Nuclear proteome of human THP-1-derived macrophages after 60 min of lipopolysaccharide

Human THP-1 monocytes were differentiated into macrophage-like cells with PMA, rested, and then left untreated or exposed to 1 µg/mL E. coli lipopolysaccharide (LPS) for 60 minutes. Nuclei were isolated by gentle detergent lysis and a sucrose cushion before digestion and mTRAQ labelling. LPS signals through Toll-like receptor 4, which releases NF-κB dimers from their cytoplasmic inhibitors so they can move into the nucleus and switch on inflammatory genes.

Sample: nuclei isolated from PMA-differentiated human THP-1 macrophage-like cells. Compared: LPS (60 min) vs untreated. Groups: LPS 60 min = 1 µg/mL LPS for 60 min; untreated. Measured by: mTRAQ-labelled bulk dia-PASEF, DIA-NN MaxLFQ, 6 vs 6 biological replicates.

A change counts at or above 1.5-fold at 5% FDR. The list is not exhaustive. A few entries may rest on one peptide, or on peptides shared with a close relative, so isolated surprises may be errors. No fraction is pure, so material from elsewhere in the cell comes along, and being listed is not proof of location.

Of 2676 proteins compared, 2 were higher and none lower in “LPS 60 min” than in “untreated”.

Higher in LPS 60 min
Proto-oncogene c-Rel (REL) [Q04864]: 5.1x, 6/6 agree; Nuclear factor NF-kappa-B p105 subunit (NFKB1) [P19838]: 3.6x, 6/6 agree.

The two proteins that rise, c-Rel and NF-κB1, are both NF-κB family subunits, so the change reflects the expected nuclear import of NF-κB after LPS. Peptides from the shared N-terminal region cannot tell the p105 precursor of NF-κB1 from its processed p50 form, which is the one that acts in the nucleus.